Homo sapiens CDKL5 Cyclin-dependent kinase-like 5 [O76039]

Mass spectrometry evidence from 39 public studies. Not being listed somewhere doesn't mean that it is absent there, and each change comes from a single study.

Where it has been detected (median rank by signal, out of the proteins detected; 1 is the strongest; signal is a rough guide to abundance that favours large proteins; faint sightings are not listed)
• prefrontal cortex  no. 1700 of 8500 (1 study)
• KCNR cells  no. 2600 of 8700 (1 study)
• hippocampal graft (Homo sapiens with Mus musculus)  no. 2600 of 7600 (1 study)
• white matter  no. 2500 of 6900 (1 study)
• cerebral cortex  no. 2300 of 5500 (3 studies, 1900 to 3500)
• MAST109 cells  no. 2900 of 8700 (1 study)
• Mast97 cells  no. 3400 of 8700 (1 study)
• RCC4 cells  no. 3000 of 6300 (1 study)
• hippocampus  no. 2600 of 4200 (1 study)
• temporal cortex  no. 2900 of 4800 (2 studies, 2800 to 3000)
• entorhinal cortex  no. 3000 of 4800 (1 study)
• mesangial cells  no. 3700 of 6800 (1 study)
• perirhinal cortex  no. 3400 of 4900 (1 study)
• iPSC-derived cardiomyocytes  no. 4100 of 6000 (1 study)
• LM2 cells  no. 4600 of 7400 (1 study)
• giant cell tumor of bone cells  no. 4800 of 7000 (1 study)
• 1BR3-hTERT cells  no. 5000 of 7400 (1 study)
• osteosarcoma cells  no. 4900 of 7100 (1 study)
• lentoid bodies  no. 5600 of 8700 (1 study)

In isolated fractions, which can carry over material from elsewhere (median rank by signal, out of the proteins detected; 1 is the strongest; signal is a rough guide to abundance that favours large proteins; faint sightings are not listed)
• angular gyrus, sarkosyl-insoluble fraction  no. 1900 of 7500 (1 study)

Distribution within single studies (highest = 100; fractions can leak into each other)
• HCC1569 cells 100, MCF7 cells 59, HCC1954 cells 55, HCC1187 cells 44, down to HCC1937 cells 24
• MDA-MB-157 cells 100, HCC1419 cells 93, SUM149PT cells 63, MCF7 cells 55, down to HCC38 cells 35

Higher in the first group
• IFN-beta deltaS13 10x vs mock [human A549 lung epithelial cells carrying an ISG15-promoter Renilla reporter (AIR cells)]: 2.2× (n=3)
• cortical organoids (IDMA medium) vs undifferentiated iPSCs [10-week cortical organoids differentiated from human induced pluripotent stem cells vs human induced pluripotent stem cells (UCLiOO017-A-1 line)]: quantified only in IDMA organoid (n=3)
• 5 µM FRB44 vs untreated [patient-derived GNS166 glioma stem cells cultured as adherent neural stem cell cultures]: 1.5× (n=4)
• 5 µM FRB56 vs untreated [patient-derived GNS166 glioma stem cells cultured as adherent neural stem cell cultures]: 1.5× (n=4)
• Ngn2-induced neurons (18 days) vs hiPSCs [human hiPSC-derived Ngn2-induced neurons vs human hiPSCs]: 3.4× (n=2)
• day 14 of neuronal differentiation vs undifferentiated iPSCs [human KOLF2.1J iPSCs differentiated into neurons in culture]: 1.6× (n=5)
• day 21 of neuronal differentiation vs undifferentiated iPSCs [human KOLF2.1J iPSCs differentiated into neurons in culture]: 2.2× (n=5)
• CD44 siRNA knockdown vs control [human MDA-MB-468 breast cancer cells]: 1.4× (n=3)
• rosiglitazone vs DMSO (8 days) [in vitro differentiated human SGBS adipocytes]: 1.5× (n=3)
• 10 µM TCBPS vs DMSO (8 days) [in vitro differentiated human SGBS adipocytes]: 2× (n=4)

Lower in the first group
• rosiglitazone vs solvent control [adipocytes differentiated in culture from stromal vascular fraction cells of human subcutaneous adipose tissue]: 2.4× (n=7)
• embryoid body differentiation vs undifferentiated stem cells [embryoid bodies differentiated from human H9 embryonic stem cells vs human H9 embryonic stem cells]: 1.4× (n=3)
• DMAG-17 (3 days) vs untreated [proliferative early-passage human IMR90 lung fibroblasts]: quantified only in untreated (n=3)

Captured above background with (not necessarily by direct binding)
• EGFP-MAST1 truncation mast27 pull-down vs EGFP alone [GFP-Trap pull-downs from human HEK293 cells overexpressing EGFP-tagged constructs]: quantified only in MAST1 trunc 27 (n=3)
• EGFP-MAST1 truncation mast116 pull-down vs EGFP alone [GFP-Trap pull-downs from human HEK293 cells overexpressing EGFP-tagged constructs]: quantified only in MAST1 trunc 116 (n=3)
• EGFP-MAST1 truncation mast168 pull-down vs EGFP alone [GFP-Trap pull-downs from human HEK293 cells overexpressing EGFP-tagged constructs]: quantified only in MAST1 trunc 168 (n=3)
• FLAG-SCRIB pull-down vs control pull-down [anti-FLAG pull-downs from human HEK293T cells]: quantified only in SCRIB bait (n=9)
• XO44 probe pull-down vs no-probe control [XO44 probe pull-downs from human HEK293T cells]: quantified only in Probe only (n=2)
• XO44 probe vs no probe [XO44 kinase-probe pull-downs from human HEK293T cells]: quantified only in probe only (n=2)
• EGFP-SEPT6 with RID-WT pull-down vs empty vector control [anti-EGFP pull-downs from human HEK293T cells]: quantified only in SEPT6 + RID-WT (n=3)

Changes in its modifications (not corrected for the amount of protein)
• S306 phosphorylation (O76039): 4 days vs 0 min of differentiation [human pluripotent stem cells differentiating into cerebral organoids]: 2.2× lower (n=4)
• S306 phosphorylation (O76039): 8 days vs 0 min of differentiation [human pluripotent stem cells differentiating into cerebral organoids]: 2.4× lower (n=4)
• S377 phosphorylation (O76039): 10% serum (10 min) vs untreated [human BT-474 cells]: 1.9× higher (n=4)
• S377 phosphorylation (O76039): 10% serum (10 min) vs untreated [human cardiac myocytes (HCM) in culture]: 1.8× higher (n=4)
• S407 phosphorylation (O76039): 10% serum (10 min) vs untreated [human BT-474 cells]: 4.7× higher (n=4)
• S407 phosphorylation (O76039): bFGF (50 ng/ml, 5 min) vs PBS, both with DMSO pretreatment [human D425 medulloblastoma cells]: 1.7× higher (n=3)
• S407 phosphorylation (O76039): bFGF (50 ng/ml, 5 min) vs PBS, both with Prostetin pretreatment [human D425 medulloblastoma cells]: 2× higher (n=3)
• S407 phosphorylation (O76039): 10% serum (10 min) vs untreated [human HaCaT cells]: 4.8× higher (n=4)
• S407 phosphorylation (O76039): 10% serum (10 min) vs untreated [human HepG2 cells]: 2.9× higher (n=4)
• S407 phosphorylation (O76039): 10% serum (10 min) vs untreated [human ML-1 cells]: 2.6× higher (n=4)
• S407 phosphorylation (O76039): 4 days vs 0 min of differentiation [human pluripotent stem cells differentiating into cerebral organoids]: 2.1× lower (n=4)
• S407 phosphorylation (O76039): 8 days vs 0 min of differentiation [human pluripotent stem cells differentiating into cerebral organoids]: 2.2× lower (n=4)
• S497 phosphorylation (O76039): 10% serum (10 min) vs untreated [human ML-1 cells]: 2.3× lower (n=4)
• S497 phosphorylation (O76039): 4 days vs 0 min of differentiation [human pluripotent stem cells differentiating into cerebral organoids]: 2× lower (n=4)
• S497 phosphorylation (O76039): 8 days vs 0 min of differentiation [human pluripotent stem cells differentiating into cerebral organoids]: 1.7× lower (n=4)
• S543 phosphorylation (O76039): 4 days vs 0 min of differentiation [human pluripotent stem cells differentiating into cerebral organoids]: 2.3× lower (n=4)
• S543 phosphorylation (O76039): 8 days vs 0 min of differentiation [human pluripotent stem cells differentiating into cerebral organoids]: 2.5× lower (n=4)
• Y171 phosphorylation (O76039): osimertinib-resistant AZR4 vs sensitive parental, both DMSO-treated [human H1975 lung adenocarcinoma cells]: 2.2× higher (n=3)
• Y171 phosphorylation (O76039): 14H SGK inhibitor vs DMSO, both with IGF1 [human HEK293 cells]: 2.9× lower (n=3)
• Y171 phosphorylation (O76039): regorafenib, selumetinib, vemurafenib and GDC-0994 combination vs vehicle [human SW620 colorectal carcinoma cells]: 3.3× lower (n=2)
• Y469 phosphorylation (O76039): 10% serum (10 min) vs untreated [human BT-474 cells]: 1.6× higher (n=4)